**fnta-1, FarNesylTransferase, Alpha subunit, Caenorhabditis elegans**

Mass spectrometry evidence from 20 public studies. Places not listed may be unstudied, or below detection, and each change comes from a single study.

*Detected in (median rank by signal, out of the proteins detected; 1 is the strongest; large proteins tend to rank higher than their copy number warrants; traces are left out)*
* embryo  #590 of 1900 (1 study)
* whole animal  #1600 of 4700 (4 studies, 1100 to 2200)
* larva  #1300 of 3300 (1 study)
* whole organism  #1700 of 4800 (4 studies, 1200 to 2700)
* whole body  #1900 of 4900 (6 studies, 620 to 3100)
* dauer larva  #1600 of 3100 (1 study)
* young adult  #2100 of 5200 (2 studies, 1600 to 2500)
* gonad  #1500 of 2500 (1 study)

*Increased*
* added Sip1 vs no added chaperone — insoluble fraction of lysate from non-synchronized hsp-17 deletion Caenorhabditis elegans heated at 37 °C — 1.9x (n=4)
* day 15 vs day 1 of adulthood, wild type — whole adult C. elegans worms — 2x (n=4)

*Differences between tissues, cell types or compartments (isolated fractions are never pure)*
* gonad vs intestine, tissue pooled from five worms — Caenorhabditis elegans — 3.9x higher (n=4)